PTK2 Focal adhesion kinase 1, Felis catus [A0A2I2UMM7]

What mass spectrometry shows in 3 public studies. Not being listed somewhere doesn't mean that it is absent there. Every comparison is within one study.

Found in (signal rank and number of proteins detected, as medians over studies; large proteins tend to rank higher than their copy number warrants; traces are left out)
oocytes  #570 of 3200 (1 study)
skeletal muscle  #820 of 2100 (1 study)
renal medulla  #1600 of 2400 (1 study)